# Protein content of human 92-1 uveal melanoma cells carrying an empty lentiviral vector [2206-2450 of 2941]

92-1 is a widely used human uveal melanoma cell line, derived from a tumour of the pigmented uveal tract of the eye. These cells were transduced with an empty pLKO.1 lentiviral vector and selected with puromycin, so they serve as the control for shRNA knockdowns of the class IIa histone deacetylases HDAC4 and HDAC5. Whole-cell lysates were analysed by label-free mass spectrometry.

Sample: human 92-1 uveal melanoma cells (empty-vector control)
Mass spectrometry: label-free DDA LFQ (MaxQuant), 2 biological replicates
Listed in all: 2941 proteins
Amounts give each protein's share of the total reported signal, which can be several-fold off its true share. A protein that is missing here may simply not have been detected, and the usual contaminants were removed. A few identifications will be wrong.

2206. NUP85 – Nuclear pore complex protein Nup85; 19 ppm, detected in 1 of 2
2207. AMPD2 – AMP deaminase 2; 18 ppm
2208. GALK2 – N-acetylgalactosamine kinase; 18 ppm
2209. COPS7B – COP9 signalosome complex subunit 7b; 18 ppm
2210. POLR2C – DNA-directed RNA polymerase II subunit RPB3; 18 ppm
2211. HINT2 – Adenosine 5'-monophosphoramidase HINT2; 18 ppm
2212. AKAP8 – A-kinase anchor protein 8; 18 ppm
2213. ZNF706 – Zinc finger protein 706; 18 ppm, detected in 1 of 2
2214. DTYMK – Thymidylate kinase; 18 ppm, detected in 1 of 2
2215. PUS1 – Pseudouridylate synthase 1 homolog; 18 ppm, detected in 1 of 2
2216. PCYOX1 – Prenylcysteine oxidase 1; 18 ppm, detected in 1 of 2
2217. COL6A1 – Collagen alpha-1(VI) chain; 18 ppm, detected in 1 of 2
2218. MRPS9 – Small ribosomal subunit protein uS9m; 18 ppm, detected in 1 of 2
2219. HSD17B7 – 3-keto-steroid reductase/17-beta-hydroxysteroid dehydrogenase 7; 18 ppm
2220. RIC8A – Chaperone Ric-8A; 18 ppm
2221. EMC2 – ER membrane protein complex subunit 2; 18 ppm
2222. HOMER3 – Homer protein homolog 3; 18 ppm, detected in 1 of 2
2223. PHPT1 – 14 kDa phosphohistidine phosphatase; 18 ppm
2224. INTS13 – Integrator complex subunit 13; 18 ppm
2225. TOLLIP – Toll-interacting protein; 18 ppm, detected in 1 of 2
2226. FASTKD2 – FAST kinase domain-containing protein 2, mitochondrial; 18 ppm, detected in 1 of 2
2227. MRPS35 – Small ribosomal subunit protein mS35; 18 ppm
2228. AP3M2 – AP-3 complex subunit mu-2; 18 ppm
2229. ZNF428 – Zinc finger protein 428; 18 ppm
2230. BCKDHB – 2-oxoisovalerate dehydrogenase subunit beta, mitochondrial; 18 ppm
2231. LRRC14 – Leucine-rich repeat-containing protein 14; 18 ppm, detected in 1 of 2
2232. CASK – Peripheral plasma membrane protein CASK; 18 ppm, detected in 1 of 2
2233. CLCN7 – H(+)/Cl(-) exchange transporter 7; 18 ppm, detected in 1 of 2
2234. MVP – Major vault protein; 18 ppm
2235. RBM3 – RNA-binding protein 3; 18 ppm, detected in 1 of 2
2236. ELOVL5 – Very long chain fatty acid elongase 5; 18 ppm, detected in 1 of 2
2237. POLR3A – DNA-directed RNA polymerase III subunit RPC1; 18 ppm
2238. MT-ND5 – NADH-ubiquinone oxidoreductase chain 5; 18 ppm
2239. AASDHPPT – L-aminoadipate-semialdehyde dehydrogenase-phosphopantetheinyl transferase; 18 ppm, detected in 1 of 2
2240. GEMIN2 – Gem-associated protein 2; 18 ppm
2241. MAPRE2 – Microtubule-associated protein RP/EB family member 2; 18 ppm, detected in 1 of 2
2242. PTGES2 – Prostaglandin E synthase 2; 18 ppm, detected in 1 of 2
2243. PPP4C – Serine/threonine-protein phosphatase 4 catalytic subunit; 18 ppm, detected in 1 of 2
2244. TBC1D16 – TBC1 domain family member 16; 18 ppm, detected in 1 of 2
2245. ERLIN1 – Erlin-1; 18 ppm, detected in 1 of 2
2246. MON2 – Protein MON2 homolog; 18 ppm
2247. CDC73 – Parafibromin; 17 ppm
2248. LARP7 – La-related protein 7; 17 ppm
2249. BDH1 – D-beta-hydroxybutyrate dehydrogenase, mitochondrial; 17 ppm
2250. MPG – DNA-3-methyladenine glycosylase; 17 ppm
2251. WDR48 – WD repeat-containing protein 48; 17 ppm
2252. EEFSEC – Selenocysteine-specific elongation factor; 17 ppm, detected in 1 of 2
2253. CTPS2 – CTP synthase 2; 17 ppm, detected in 1 of 2
2254. NDUFA12 – NADH dehydrogenase [ubiquinone] 1 alpha subcomplex subunit 12; 17 ppm, detected in 1 of 2
2255. DDRGK1 – DDRGK domain-containing protein 1; 17 ppm
2256. BCLAF1 – Bcl-2-associated transcription factor 1; 17 ppm, detected in 1 of 2
2257. SIN3A – Paired amphipathic helix protein Sin3a; 17 ppm
2258. RIF1 – Telomere-associated protein RIF1; 17 ppm
2259. SRP9 – Signal recognition particle 9 kDa protein; 17 ppm, detected in 1 of 2
2260. COG5 – Conserved oligomeric Golgi complex subunit 5; 17 ppm
2261. PUM1 – Pumilio homolog 1; 17 ppm
2262. SCP2 – Sterol carrier protein 2; 17 ppm
2263. UTP6 – U3 small nucleolar RNA-associated protein 6 homolog; 17 ppm, detected in 1 of 2
2264. SBNO1 – Protein strawberry notch homolog 1; 17 ppm
2265. CSRP2 – Cysteine and glycine-rich protein 2; 17 ppm, detected in 1 of 2
2266. IVD – Isovaleryl-CoA dehydrogenase, mitochondrial; 17 ppm, detected in 1 of 2
2267. GTF2F2 – General transcription factor IIF subunit 2; 17 ppm, detected in 1 of 2
2268. CMAS – N-acylneuraminate cytidylyltransferase; 17 ppm
2269. UBE2L3 – Ubiquitin-conjugating enzyme E2 L3; 17 ppm, detected in 1 of 2
2270. STXBP2 – Syntaxin-binding protein 2; 16 ppm
2271. TELO2 – Telomere length regulation protein TEL2 homolog; 16 ppm, detected in 1 of 2
2272. SPCS2 – Signal peptidase complex subunit 2; 16 ppm, detected in 1 of 2
2273. PPM1B – Protein phosphatase 1B; 16 ppm, detected in 1 of 2
2274. RPL31 – Large ribosomal subunit protein eL31; 16 ppm, detected in 1 of 2
2275. NAGA – Alpha-N-acetylgalactosaminidase; 16 ppm, detected in 1 of 2
2276. MDC1 – Mediator of DNA damage checkpoint protein 1; 16 ppm, detected in 1 of 2
2277. RPTOR – Regulatory-associated protein of mTOR; 16 ppm, detected in 1 of 2
2278. WDR77 – Methylosome protein WDR77; 16 ppm, detected in 1 of 2
2279. PRAME – Melanoma antigen preferentially expressed in tumors; 16 ppm, detected in 1 of 2
2280. RNASEH2A – Ribonuclease H2 subunit A; 16 ppm, detected in 1 of 2
2281. VAV2 – Guanine nucleotide exchange factor VAV2; 16 ppm, detected in 1 of 2
2282. MYO1D – Unconventional myosin-Id; 16 ppm, detected in 1 of 2
2283. PIK3C3 – Phosphatidylinositol 3-kinase catalytic subunit type 3; 16 ppm
2284. COQ9 – Ubiquinone biosynthesis protein COQ9, mitochondrial; 16 ppm, detected in 1 of 2
2285. WIZ – Protein Wiz; 16 ppm, detected in 1 of 2
2286. CHAMP1 – Chromosome alignment-maintaining phosphoprotein 1; 16 ppm
2287. NOL9 – Polynucleotide 5'-hydroxyl-kinase NOL9; 16 ppm, detected in 1 of 2
2288. STK26 – Serine/threonine-protein kinase 26; 16 ppm
2289. MRPS23 – Small ribosomal subunit protein mS23; 16 ppm
2290. VPS11 – Vacuolar protein sorting-associated protein 11 homolog; 16 ppm, detected in 1 of 2
2291. TBC1D13 – TBC1 domain family member 13; 16 ppm
2292. SRRM1 – Serine/arginine repetitive matrix protein 1; 16 ppm
2293. GSTM1 – Glutathione S-transferase Mu 1; 16 ppm, detected in 1 of 2
2294. PITPNA – Phosphatidylinositol transfer protein alpha isoform; 16 ppm, detected in 1 of 2
2295. GOLGA4 – Golgin subfamily A member 4; 16 ppm, detected in 1 of 2
2296. ZC3H18 – Zinc finger CCCH domain-containing protein 18; 16 ppm
2297. YAP1 – Transcriptional coactivator YAP1; 16 ppm, detected in 1 of 2
2298. SKIC8 – Superkiller complex protein 8; 16 ppm, detected in 1 of 2
2299. RHEB – GTP-binding protein Rheb; 16 ppm, detected in 1 of 2
2300. FBXL18 – F-box/LRR-repeat protein 18; 16 ppm
2301. VPS41 – Vacuolar protein sorting-associated protein 41 homolog; 15 ppm, detected in 1 of 2
2302. ERC1 – ELKS/Rab6-interacting/CAST family member 1; 15 ppm, detected in 1 of 2
2303. MTX1 – Metaxin-1; 15 ppm, detected in 1 of 2
2304. HAUS6 – HAUS augmin-like complex subunit 6; 15 ppm
2305. WDR82 – WD repeat-containing protein 82; 15 ppm, detected in 1 of 2
2306. MTMR6 – Phosphatidylinositol-3,5-bisphosphate 3-phosphatase MTMR6; 15 ppm, detected in 1 of 2
2307. WDR6 – tRNA (34-2'-O)-methyltransferase regulator WDR6; 15 ppm, detected in 1 of 2
2308. CRNKL1 – Crooked neck-like protein 1; 15 ppm, detected in 1 of 2
2309. RRP1B – Ribosomal RNA processing protein 1 homolog B; 15 ppm, detected in 1 of 2
2310. PATL1 – Protein PAT1 homolog 1; 15 ppm
2311. TACO1 – Translational activator of cytochrome c oxidase 1; 15 ppm, detected in 1 of 2
2312. CIAO1 – Probable cytosolic iron-sulfur protein assembly protein CIAO1; 15 ppm, detected in 1 of 2
2313. SH3BP1/BARGIN – SH3 domain-binding protein 1; 15 ppm
2314. FAM83H – Protein FAM83H; 15 ppm, detected in 1 of 2
2315. COA7 – Cytochrome c oxidase assembly factor 7; 15 ppm, detected in 1 of 2
2316. UTP25 – U3 small nucleolar RNA-associated protein 25 homolog; 15 ppm, detected in 1 of 2
2317. CDK5 – Cyclin-dependent kinase 5; 15 ppm
2318. URI1 – Unconventional prefoldin RPB5 interactor 1; 15 ppm
2319. CLPP – ATP-dependent Clp protease proteolytic subunit, mitochondrial; 15 ppm, detected in 1 of 2
2320. ZFP36L2 – mRNA decay activator protein ZFP36L2; 15 ppm, detected in 1 of 2
2321. EP300 – Histone acetyltransferase p300; 15 ppm
2322. CCDC43 – Coiled-coil domain-containing protein 43; 15 ppm, detected in 1 of 2
2323. SDF2L1 – Stromal cell-derived factor 2-like protein 1; 15 ppm, detected in 1 of 2
2324. MRPL45 – Large ribosomal subunit protein mL45; 15 ppm, detected in 1 of 2
2325. RNF13 – E3 ubiquitin-protein ligase RNF13; 15 ppm, detected in 1 of 2
2326. ERGIC1 – Endoplasmic reticulum-Golgi intermediate compartment protein 1; 15 ppm, detected in 1 of 2
2327. CIP2A – Protein CIP2A; 15 ppm, detected in 1 of 2
2328. GALM – Galactose mutarotase; 15 ppm, detected in 1 of 2
2329. NUP188 – Nucleoporin NUP188; 15 ppm
2330. MCTS1/MCTS2 – Malignant T-cell-amplified sequence 1; 15 ppm, detected in 1 of 2
2331. BCAT2 – Branched-chain-amino-acid aminotransferase, mitochondrial; 15 ppm, detected in 1 of 2
2332. PTBP3 – Polypyrimidine tract-binding protein 3; 15 ppm, detected in 1 of 2
2333. BMS1 – Ribosome biogenesis protein BMS1 homolog; 15 ppm, detected in 1 of 2
2334. ADI1 – Acireductone dioxygenase; 15 ppm, detected in 1 of 2
2335. UBXN6 – UBX domain-containing protein 6; 15 ppm
2336. ARMT1 – Damage-control phosphatase ARMT1; 14 ppm, detected in 1 of 2
2337. SLC27A4 – Long-chain fatty acid transport protein 4; 14 ppm, detected in 1 of 2
2338. CUL4A – Cullin-4A; 14 ppm, detected in 1 of 2
2339. MACROH2A2 – Core histone macro-H2A.2; 14 ppm, detected in 1 of 2
2340. CLASP1 – CLIP-associating protein 1; 14 ppm
2341. FLOT2 – Flotillin-2; 14 ppm, detected in 1 of 2
2342. PPP1R12A – Protein phosphatase 1 regulatory subunit 12A; 14 ppm, detected in 1 of 2
2343. RBM15 – RNA-binding protein 15; 14 ppm, detected in 1 of 2
2344. UTP14A – U3 small nucleolar RNA-associated protein 14 homolog A; 14 ppm, detected in 1 of 2
2345. POFUT1 – GDP-fucose protein O-fucosyltransferase 1; 14 ppm, detected in 1 of 2
2346. SIGMAR1 – Sigma non-opioid intracellular receptor 1; 14 ppm, detected in 1 of 2
2347. MTX2 – Metaxin-2; 14 ppm, detected in 1 of 2
2348. CIT – Citron Rho-interacting kinase; 14 ppm, detected in 1 of 2
2349. TNS3 – Tensin-3; 14 ppm, detected in 1 of 2
2350. SLC30A1 – Proton-coupled zinc antiporter SLC30A1; 14 ppm, detected in 1 of 2
2351. SLC4A7 – Anion exchange protein; 14 ppm
2352. VTI1A – Vesicle transport through interaction with t-SNAREs homolog 1A; 14 ppm
2353. RPUSD2 – Pseudouridylate synthase RPUSD2; 14 ppm, detected in 1 of 2
2354. RB1 – Retinoblastoma-associated protein; 14 ppm, detected in 1 of 2
2355. FRMD8 – FERM domain-containing protein 8; 14 ppm
2356. AGA – N(4)-(beta-N-acetylglucosaminyl)-L-asparaginase; 14 ppm, detected in 1 of 2
2357. USP39 – Ubiquitin carboxyl-terminal hydrolase 39; 14 ppm, detected in 1 of 2
2358. PPP1R14B – Protein phosphatase 1 regulatory subunit 14B; 14 ppm
2359. ABCC5 – ATP-binding cassette sub-family C member 5; 14 ppm, detected in 1 of 2
2360. TMX2 – Thioredoxin-related transmembrane protein 2; 14 ppm
2361. BAIAP2L1 – BAR/IMD domain-containing adapter protein 2-like 1; 14 ppm
2362. VPS13C – Intermembrane lipid transfer protein VPS13C; 14 ppm, detected in 1 of 2
2363. SLC38A2 – Sodium-coupled neutral amino acid symporter 2; 14 ppm, detected in 1 of 2
2364. NADK2 – NAD kinase 2, mitochondrial; 14 ppm, detected in 1 of 2
2365. NIFK – MKI67 FHA domain-interacting nucleolar phosphoprotein; 14 ppm, detected in 1 of 2
2366. MPI – Mannose-6-phosphate isomerase; 14 ppm, detected in 1 of 2
2367. ATP2C1 – Calcium-transporting ATPase type 2C member 1; 14 ppm, detected in 1 of 2
2368. PPP4R1 – Serine/threonine-protein phosphatase 4 regulatory subunit 1; 14 ppm
2369. BANF1 – Barrier-to-autointegration factor; 14 ppm, detected in 1 of 2
2370. CDK12 – Cyclin-dependent kinase 12; 14 ppm, detected in 1 of 2
2371. DBT – Lipoamide acyltransferase component of branched-chain alpha-keto acid dehydrogenase complex, mitochondrial; 14 ppm, detected in 1 of 2
2372. NEMF – Ribosome quality control complex subunit NEMF; 14 ppm, detected in 1 of 2
2373. RETSAT – All-trans-retinol 13,14-reductase; 13 ppm, detected in 1 of 2
2374. CTNNB1 – Catenin beta-1; 13 ppm, detected in 1 of 2
2375. DDX28 – Probable ATP-dependent RNA helicase DDX28; 13 ppm, detected in 1 of 2
2376. SCYL2 – SCY1-like protein 2; 13 ppm, detected in 1 of 2
2377. TMTC3 – Protein O-mannosyl-transferase TMTC3; 13 ppm, detected in 1 of 2
2378. PTK2 – Focal adhesion kinase 1; 13 ppm, detected in 1 of 2
2379. ELMO2 – Engulfment and cell motility protein 2; 13 ppm, detected in 1 of 2
2380. EPHX2 – Bifunctional epoxide hydrolase 2; 13 ppm, detected in 1 of 2
2381. UFM1 – Ubiquitin-fold modifier 1; 13 ppm
2382. PPP2CB – Serine/threonine-protein phosphatase 2A catalytic subunit beta isoform; 13 ppm, detected in 1 of 2
2383. USP11 – Ubiquitin carboxyl-terminal hydrolase 11; 13 ppm
2384. FANCI – Fanconi anemia group I protein; 13 ppm, detected in 1 of 2
2385. SHPK – Sedoheptulokinase; 13 ppm
2386. EARS2 – Nondiscriminating glutamyl-tRNA synthetase EARS2, mitochondrial; 13 ppm, detected in 1 of 2
2387. SBF1 – Myotubularin-related protein 5; 13 ppm
2388. APPL1 – DCC-interacting protein 13-alpha; 13 ppm, detected in 1 of 2
2389. PIP4P2 – Type 2 phosphatidylinositol 4,5-bisphosphate 4-phosphatase; 13 ppm
2390. NLE1 – Notchless protein homolog 1; 13 ppm, detected in 1 of 2
2391. PALS2 – Protein PALS2; 13 ppm, detected in 1 of 2
2392. WDR12 – Ribosome biogenesis protein WDR12; 13 ppm, detected in 1 of 2
2393. SETD3 – Actin-histidine N-methyltransferase; 13 ppm
2394. MAD1L1 – Mitotic spindle assembly checkpoint protein MAD1; 13 ppm, detected in 1 of 2
2395. NUDT19 – Acyl-coenzyme A diphosphatase NUDT19; 13 ppm, detected in 1 of 2
2396. MKLN1 – Muskelin; 13 ppm, detected in 1 of 2
2397. A0A6Q8PHK0; 13 ppm, detected in 1 of 2
2398. ARSL – Arylsulfatase L; 13 ppm
2399. EXOSC2 – Exosome complex component RRP4; 13 ppm, detected in 1 of 2
2400. GPT2 – Alanine aminotransferase 2; 13 ppm, detected in 1 of 2
2401. LAS1L – Ribosomal biogenesis protein LAS1L; 13 ppm, detected in 1 of 2
2402. PRMT7 – Protein arginine N-methyltransferase 7; 13 ppm, detected in 1 of 2
2403. SELENOO – Protein adenylyltransferase SelO, mitochondrial; 13 ppm
2404. GPR161 – G-protein coupled receptor 161; 13 ppm, detected in 1 of 2
2405. ARHGEF10 – Rho guanine nucleotide exchange factor 10; 13 ppm, detected in 1 of 2
2406. NOMO1 – BOS complex subunit NOMO1; 13 ppm, detected in 1 of 2
2407. NVL – Nuclear valosin-containing protein-like; 13 ppm
2408. SLC25A25 – Mitochondrial adenyl nucleotide antiporter SLC25A25; 13 ppm, detected in 1 of 2
2409. RBM22 – Pre-mRNA-splicing factor RBM22; 13 ppm, detected in 1 of 2
2410. THOC3 – THO complex subunit 3; 13 ppm, detected in 1 of 2
2411. ABCC1 – Multidrug resistance-associated protein 1; 13 ppm, detected in 1 of 2
2412. GOLIM4 – Golgi integral membrane protein 4; 13 ppm, detected in 1 of 2
2413. COQ6 – Ubiquinone biosynthesis monooxygenase COQ6, mitochondrial; 13 ppm, detected in 1 of 2
2414. ACADSB – Short/branched chain specific acyl-CoA dehydrogenase, mitochondrial; 13 ppm, detected in 1 of 2
2415. PRRC1 – Protein PRRC1; 12 ppm, detected in 1 of 2
2416. RPRD1A – Regulation of nuclear pre-mRNA domain-containing protein 1A; 12 ppm, detected in 1 of 2
2417. QTRT1 – Queuine tRNA-ribosyltransferase catalytic subunit 1; 12 ppm, detected in 1 of 2
2418. CHSY3 – Chondroitin sulfate synthase 3; 12 ppm, detected in 1 of 2
2419. LYAR – Cell growth-regulating nucleolar protein; 12 ppm, detected in 1 of 2
2420. MEMO1 – Protein MEMO1; 12 ppm, detected in 1 of 2
2421. EMC7 – Endoplasmic reticulum membrane protein complex subunit 7; 12 ppm, detected in 1 of 2
2422. NAGK – N-acetyl-D-glucosamine kinase; 12 ppm, detected in 1 of 2
2423. POSTN – Periostin; 12 ppm, detected in 1 of 2
2424. UTRN – Utrophin; 12 ppm
2425. ATP5IF1 – ATPase inhibitor, mitochondrial; 12 ppm
2426. CUTC – Copper homeostasis protein cutC homolog; 12 ppm, detected in 1 of 2
2427. TTYH3 – Protein tweety homolog 3; 12 ppm
2428. BICD2 – Protein bicaudal D homolog 2; 12 ppm, detected in 1 of 2
2429. TEAD3 – Transcriptional enhancer factor TEF-5; 12 ppm
2430. EBNA1BP2 – Probable rRNA-processing protein EBP2; 12 ppm, detected in 1 of 2
2431. ELP3 – Elongator complex protein 3; 12 ppm, detected in 1 of 2
2432. MBOAT7 – Membrane-bound acylglycerophosphatidylinositol O-acyltransferase MBOAT7; 12 ppm, detected in 1 of 2
2433. AAAS – Aladin; 12 ppm, detected in 1 of 2
2434. VPS33A – Vacuolar protein sorting-associated protein 33A; 12 ppm, detected in 1 of 2
2435. MICALL1 – MICAL-like protein 1; 12 ppm, detected in 1 of 2
2436. PPP2R5C – Serine/threonine-protein phosphatase 2A 56 kDa regulatory subunit gamma isoform; 12 ppm, detected in 1 of 2
2437. SCAMP2 – Secretory carrier-associated membrane protein 2; 12 ppm, detected in 1 of 2
2438. ILK – Scaffold protein ILK; 12 ppm, detected in 1 of 2
2439. STING1 – Stimulator of interferon genes protein; 12 ppm, detected in 1 of 2
2440. EIF4H – Eukaryotic translation initiation factor 4H; 12 ppm, detected in 1 of 2
2441. NSUN5 – 28S rRNA (cytosine-C(5))-methyltransferase; 12 ppm, detected in 1 of 2
2442. RIOK1 – Serine/threonine-protein kinase RIO1; 12 ppm, detected in 1 of 2
2443. METTL16 – RNA N(6)-adenosine-methyltransferase METTL16; 12 ppm, detected in 1 of 2
2444. RAB9A – Ras-related protein Rab-9A; 12 ppm, detected in 1 of 2
2445. RAB8A – Ras-related protein Rab-8A; 12 ppm
2446. PDCL – Phosducin-like protein; 12 ppm, detected in 1 of 2
2447. SH3GLB1 – Endophilin-B1; 12 ppm, detected in 1 of 2
2448. DDX56 – Probable ATP-dependent RNA helicase DDX56; 12 ppm, detected in 1 of 2
2449. HEBP1 – Heme-binding protein 1; 12 ppm, detected in 1 of 2
2450. NTPCR – Cancer-related nucleoside-triphosphatase; 12 ppm, detected in 1 of 2